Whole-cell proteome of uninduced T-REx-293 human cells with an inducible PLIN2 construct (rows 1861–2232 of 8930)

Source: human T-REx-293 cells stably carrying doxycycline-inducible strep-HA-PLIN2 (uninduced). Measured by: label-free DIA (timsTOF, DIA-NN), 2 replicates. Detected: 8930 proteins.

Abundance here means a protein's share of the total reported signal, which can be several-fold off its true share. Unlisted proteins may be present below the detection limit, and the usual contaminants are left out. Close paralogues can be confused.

| Gene name | Share (ppm) | Seen in |
| --- | --- | --- |
| RBM22 | 110 | 2/2 |
| EMC3 | 110 | 2/2 |
| PRCC | 110 | 2/2 |
| PRPF38A | 110 | 2/2 |
| SEC23A | 110 | 2/2 |
| SUMO1P1/SUMO1 | 110 | 2/2 |
| PAM16 | 110 | 2/2 |
| NCBP3 | 110 | 2/2 |
| BLVRB | 110 | 2/2 |
| SNAP23 | 110 | 2/2 |
| PPP2R5D | 110 | 2/2 |
| AKAP12 | 110 | 2/2 |
| CPVL | 110 | 2/2 |
| RAC2/RAC3/RAC1 | 110 | 2/2 |
| NOP53 | 110 | 2/2 |
| CYBA | 110 | 2/2 |
| SPCS3 | 110 | 2/2 |
| EXOSC7 | 110 | 2/2 |
| NUDT9 | 110 | 2/2 |
| CORO1B | 110 | 2/2 |
| NDUFA6 | 110 | 2/2 |
| CLPTM1 | 110 | 2/2 |
| CNTROB | 110 | 2/2 |
| CDKN2A | 110 | 2/2 |
| MPHOSPH10 | 110 | 2/2 |
| NDUFS5 | 110 | 2/2 |
| VAMP8 | 110 | 2/2 |
| BROX | 110 | 2/2 |
| SMARCC2 | 110 | 2/2 |
| HELZ | 110 | 2/2 |
| APOO | 110 | 2/2 |
| OGDH | 110 | 2/2 |
| LAMC1 | 110 | 2/2 |
| THOC5 | 110 | 2/2 |
| NIPSNAP1 | 110 | 2/2 |
| CAST | 110 | 2/2 |
| CD151 | 110 | 2/2 |
| ARHGEF2 | 110 | 2/2 |
| GADD45GIP1 | 110 | 2/2 |
| CYRIB | 110 | 2/2 |
| OXSR1 | 110 | 2/2 |
| NT5DC1 | 110 | 2/2 |
| TES | 110 | 2/2 |
| ACADVL | 110 | 2/2 |
| CHAMP1 | 110 | 2/2 |
| OXR1 | 110 | 2/2 |
| ACSL4 | 110 | 2/2 |
| LUZP1 | 110 | 2/2 |
| ATP6V0D1 | 100 | 2/2 |
| PPME1 | 100 | 2/2 |
| NCAPD2 | 100 | 2/2 |
| LRWD1 | 100 | 2/2 |
| GNPDA1 | 100 | 2/2 |
| MAP2K1 | 100 | 2/2 |
| KDM2A | 100 | 2/2 |
| KIF4A | 100 | 2/2 |
| SEC31A | 100 | 2/2 |
| POLR2A | 100 | 2/2 |
| RCL1 | 100 | 2/2 |
| GATAD2B | 100 | 2/2 |
| OS9 | 100 | 2/2 |
| MRPS6 | 100 | 2/2 |
| AP2M1 | 100 | 2/2 |
| POLR3F | 100 | 2/2 |
| MACO1 | 100 | 2/2 |
| RNMT | 100 | 2/2 |
| DERL1 | 100 | 2/2 |
| RPRD1A | 100 | 2/2 |
| SENP3 | 100 | 2/2 |
| SCFD1 | 100 | 2/2 |
| ECPAS | 100 | 2/2 |
| NUCKS1 | 100 | 2/2 |
| GIGYF2 | 100 | 2/2 |
| AAMP | 100 | 2/2 |
| MRPS26 | 100 | 2/2 |
| SUCLG1 | 100 | 2/2 |
| P4HA1 | 100 | 2/2 |
| RPL26L1 | 100 | 2/2 |
| SUPT6H | 100 | 2/2 |
| CALD1 | 100 | 2/2 |
| GHITM | 100 | 2/2 |
| AP3S1 | 100 | 2/2 |
| COX5A | 100 | 2/2 |
| SPNS1 | 100 | 2/2 |
| SNAPIN | 100 | 2/2 |
| MRPL14 | 100 | 2/2 |
| MRPS21 | 100 | 2/2 |
| FLOT2 | 100 | 2/2 |
| MSI2 | 100 | 2/2 |
| SCD | 100 | 2/2 |
| PDE12 | 100 | 2/2 |
| SOAT1 | 100 | 2/2 |
| STAM | 100 | 2/2 |
| UNG | 100 | 2/2 |
| SDAD1 | 100 | 2/2 |
| CACUL1 | 100 | 2/2 |
| NHLRC2 | 100 | 2/2 |
| IGSF3 | 100 | 2/2 |
| PTDSS1 | 100 | 2/2 |
| GINS3 | 100 | 2/2 |
| FDX1 | 100 | 2/2 |
| FTO | 100 | 2/2 |
| CWC15 | 100 | 2/2 |
| HDDC2 | 100 | 2/2 |
| PQBP1 | 100 | 2/2 |
| FBXO38 | 100 | 2/2 |
| TMED7 | 100 | 2/2 |
| IVD | 100 | 2/2 |
| DPYSL3 | 100 | 2/2 |
| POFUT1 | 100 | 2/2 |
| DDX20 | 100 | 2/2 |
| NDUFB3 | 100 | 2/2 |
| FAHD1 | 100 | 2/2 |
| GPATCH4 | 100 | 2/2 |
| THUMPD1 | 100 | 2/2 |
| PRPS2/PRPS1 | 100 | 2/2 |
| QKI | 100 | 2/2 |
| AP2S1 | 100 | 2/2 |
| CMBL | 100 | 2/2 |
| ATP6AP1 | 100 | 2/2 |
| PEX14 | 100 | 2/2 |
| GEMIN4 | 100 | 2/2 |
| ATPAF1 | 100 | 2/2 |
| SLC25A10 | 100 | 2/2 |
| USP33 | 100 | 2/2 |
| PAK2 | 100 | 2/2 |
| CCDC6 | 100 | 2/2 |
| ZFYVE27 | 100 | 2/2 |
| HELLS | 100 | 2/2 |
| ATP6AP2 | 100 | 2/2 |
| SMAP1 | 100 | 2/2 |
| GTF2F2 | 100 | 2/2 |
| MRPS30 | 100 | 2/2 |
| TMEM201 | 100 | 2/2 |
| PAF1 | 100 | 2/2 |
| AKAP17A | 100 | 2/2 |
| FAM171B | 100 | 2/2 |
| SFSWAP | 100 | 2/2 |
| UCK2 | 99 | 2/2 |
| UTP14A | 99 | 2/2 |
| RACGAP1 | 99 | 2/2 |
| RPAP3 | 99 | 2/2 |
| PRAF2 | 99 | 2/2 |
| RAB9A | 99 | 2/2 |
| GRHPR | 99 | 2/2 |
| LPCAT1 | 99 | 2/2 |
| MPI | 99 | 2/2 |
| POR | 99 | 2/2 |
| PUS7 | 99 | 2/2 |
| NEMP1 | 99 | 2/2 |
| NUP88 | 98 | 2/2 |
| ADISSP | 98 | 2/2 |
| MRPL21 | 98 | 2/2 |
| PSMG3 | 98 | 2/2 |
| PRIM2 | 98 | 2/2 |
| CHAF1A | 98 | 2/2 |
| EIF2B4 | 98 | 2/2 |
| GUK1 | 98 | 2/2 |
| PALS2 | 98 | 2/2 |
| NUFIP2 | 98 | 2/2 |
| DPH2 | 98 | 2/2 |
| MYO6 | 98 | 2/2 |
| BUD31 | 98 | 2/2 |
| PPIL4 | 98 | 2/2 |
| PPID | 98 | 2/2 |
| SLC25A19 | 97 | 2/2 |
| SKIC3 | 97 | 2/2 |
| EIF4G3 | 97 | 2/2 |
| NUP153 | 97 | 2/2 |
| PELO | 97 | 2/2 |
| CSNK1A1 | 97 | 2/2 |
| NDUFS6 | 97 | 2/2 |
| PRKAG1 | 97 | 2/2 |
| DHCR24 | 97 | 2/2 |
| HDHD5 | 97 | 2/2 |
| DAD1 | 97 | 2/2 |
| SNX4 | 97 | 2/2 |
| MORC2 | 97 | 2/2 |
| ALCAM | 97 | 2/2 |
| GOLPH3 | 97 | 2/2 |
| TM9SF2 | 97 | 2/2 |
| FKBP5 | 97 | 2/2 |
| SPRYD4 | 96 | 2/2 |
| UBE2T | 96 | 2/2 |
| AGPAT1 | 96 | 2/2 |
| ALKBH5 | 96 | 2/2 |
| RAB5A | 96 | 2/2 |
| AK3 | 96 | 2/2 |
| TSEN2 | 96 | 2/2 |
| MRPL55 | 96 | 2/2 |
| TM9SF4 | 96 | 2/2 |
| STAG2 | 96 | 2/2 |
| MRPL4 | 96 | 2/2 |
| MEPCE | 96 | 2/2 |
| BABAM1 | 96 | 2/2 |
| PSEN1 | 96 | 2/2 |
| PAPOLA | 96 | 2/2 |
| PCYOX1 | 96 | 2/2 |
| TM9SF3 | 96 | 2/2 |
| ATF1 | 96 | 2/2 |
| DLG1 | 96 | 2/2 |
| RBM6 | 96 | 2/2 |
| COX7B | 96 | 2/2 |
| ABCB10 | 95 | 2/2 |
| NRBP1 | 95 | 2/2 |
| MOV10 | 95 | 2/2 |
| RAB13 | 95 | 2/2 |
| STEEP1 | 95 | 2/2 |
| MRPL34 | 95 | 2/2 |
| SEC62 | 95 | 2/2 |
| GSTP1 | 95 | 2/2 |
| NIPBL | 95 | 2/2 |
| CEBPZ | 95 | 2/2 |
| RRP7A | 95 | 2/2 |
| YRDC | 95 | 2/2 |
| ARL2 | 95 | 2/2 |
| ZC3H14 | 95 | 2/2 |
| SH3BGRL3 | 95 | 2/2 |
| MORF4L1 | 95 | 2/2 |
| TNRC6B | 95 | 2/2 |
| RAB4A | 95 | 2/2 |
| ATOX1 | 95 | 2/2 |
| ZC3H18 | 95 | 2/2 |
| ZNF598 | 95 | 2/2 |
| NXF1 | 95 | 2/2 |
| FANCI | 95 | 2/2 |
| SLC39A14 | 94 | 2/2 |
| HMGN3 | 94 | 2/2 |
| SAR1B | 94 | 2/2 |
| RHOT2 | 94 | 2/2 |
| RBBP5 | 94 | 2/2 |
| MOB4 | 94 | 2/2 |
| FBN2 | 94 | 2/2 |
| PI4K2A | 94 | 2/2 |
| G3BP2 | 94 | 2/2 |
| IRGQ | 94 | 2/2 |
| XAB2 | 94 | 2/2 |
| PPP1R7 | 94 | 2/2 |
| CPSF1 | 94 | 2/2 |
| STXBP3 | 94 | 2/2 |
| TMEM115 | 94 | 2/2 |
| VPS25 | 94 | 2/2 |
| UMPS | 94 | 2/2 |
| LSM3 | 94 | 2/2 |
| POLE3 | 94 | 2/2 |
| RTN4IP1 | 93 | 2/2 |
| NUTF2 | 93 | 2/2 |
| LEMD2 | 93 | 2/2 |
| PDS5B | 93 | 2/2 |
| NUDCD2 | 93 | 2/2 |
| SYF2 | 93 | 2/2 |
| MSMO1 | 93 | 2/2 |
| ADNP | 93 | 2/2 |
| LAMB1 | 93 | 2/2 |
| RAD21 | 93 | 2/2 |
| NOL6 | 93 | 2/2 |
| TRAPPC11 | 93 | 2/2 |
| SLTM | 93 | 2/2 |
| AP1S1 | 93 | 2/2 |
| SCAMP2 | 93 | 2/2 |
| OSBPL8 | 93 | 2/2 |
| NME3 | 93 | 2/2 |
| MBD3 | 93 | 2/2 |
| GINS1 | 93 | 2/2 |
| CIR1 | 93 | 2/2 |
| CUL2 | 93 | 2/2 |
| SERPINB1 | 92 | 2/2 |
| EIF2AK2 | 92 | 2/2 |
| SYNGR2 | 92 | 2/2 |
| CRNKL1 | 92 | 2/2 |
| PKP3 | 92 | 1/2 |
| ARMC5 | 92 | 2/2 |
| GAPVD1 | 92 | 2/2 |
| CAMK2B/CAMK2G/CAMK2D | 92 | 2/2 |
| CAB39L | 92 | 2/2 |
| MIX23 | 92 | 2/2 |
| AAR2 | 92 | 2/2 |
| USP9Y/USP9X | 92 | 2/2 |
| MTX2 | 92 | 2/2 |
| NDUFA12 | 92 | 2/2 |
| AFDN | 92 | 2/2 |
| ZPR1 | 92 | 2/2 |
| DNAJC11 | 92 | 2/2 |
| VAMP7 | 92 | 2/2 |
| GLMN | 92 | 2/2 |
| EEA1 | 91 | 2/2 |
| AGFG1 | 91 | 2/2 |
| TXNDC17 | 91 | 2/2 |
| SUCLA2 | 91 | 2/2 |
| CCDC8 | 91 | 2/2 |
| RP2 | 91 | 2/2 |
| DNAJC5 | 91 | 2/2 |
| SAMD4B | 91 | 2/2 |
| GYS1 | 91 | 2/2 |
| PSPH | 91 | 2/2 |
| CYP51A1 | 91 | 2/2 |
| YTHDC1 | 91 | 2/2 |
| LGMN | 91 | 2/2 |
| PLAA | 91 | 2/2 |
| BNIP1 | 91 | 2/2 |
| TNPO3 | 91 | 2/2 |
| UTP6 | 91 | 2/2 |
| UBLCP1 | 91 | 2/2 |
| UBXN7 | 90 | 2/2 |
| PRP4K | 90 | 2/2 |
| RFT1 | 90 | 2/2 |
| EIF2B2 | 90 | 2/2 |
| PRPF31 | 90 | 2/2 |
| QRSL1 | 90 | 2/2 |
| PPP1R12A | 90 | 2/2 |
| PACSIN2 | 90 | 2/2 |
| PEA15 | 90 | 2/2 |
| NOL10 | 90 | 2/2 |
| IPO8 | 90 | 2/2 |
| CORO7 | 90 | 2/2 |
| EXOSC5 | 90 | 2/2 |
| POP1 | 90 | 2/2 |
| POLD1 | 90 | 2/2 |
| HACL1 | 90 | 2/2 |
| TJP1 | 90 | 2/2 |
| MAK16 | 90 | 2/2 |
| RECQL | 90 | 2/2 |
| CHERP | 90 | 2/2 |
| VPS45 | 89 | 2/2 |
| APP | 89 | 2/2 |
| CLASP1 | 89 | 2/2 |
| MRPS15 | 89 | 2/2 |
| GPD2 | 89 | 2/2 |
| KPNA4 | 89 | 2/2 |
| WNK1 | 89 | 2/2 |
| FNTA | 89 | 2/2 |
| RSU1 | 89 | 2/2 |
| SUPV3L1 | 89 | 2/2 |
| PKMYT1 | 89 | 2/2 |
| TENT4B | 89 | 2/2 |
| CEP85 | 89 | 2/2 |
| GAK | 89 | 2/2 |
| NHSL3 | 89 | 2/2 |
| MRPL20 | 89 | 2/2 |
| SHTN1 | 89 | 2/2 |
| TSNAX | 89 | 2/2 |
| USP11 | 89 | 2/2 |
| PPP1R8 | 89 | 2/2 |
| KYAT3 | 89 | 2/2 |
| IRF2BP1 | 89 | 2/2 |
| BCAT1 | 89 | 2/2 |
| DHX16 | 88 | 2/2 |
| GATAD2A | 88 | 2/2 |
| PCYOX1L | 88 | 2/2 |
| AFF1 | 88 | 2/2 |
| PREB | 88 | 2/2 |
| NDUFB11 | 88 | 2/2 |
| MRPL54 | 88 | 2/2 |
| LARS2 | 88 | 2/2 |
| MRRF | 88 | 2/2 |
| CYFIP1 | 88 | 2/2 |
| AGTRAP | 88 | 2/2 |
| DST | 88 | 2/2 |
| GOLIM4 | 88 | 2/2 |
| MT-ND5 | 88 | 2/2 |
| CBS | 88 | 2/2 |
| FRG1 | 88 | 2/2 |
| GIPC1 | 88 | 2/2 |
| ATP6V1H | 88 | 2/2 |
| UGP2 | 88 | 2/2 |
| SYMPK | 88 | 2/2 |
| ALG5 | 88 | 2/2 |
| CD81 | 88 | 2/2 |
| JUP | 88 | 2/2 |
| ACTR10 | 87 | 2/2 |
| VKORC1L1 | 87 | 2/2 |
| FKBP2 | 87 | 2/2 |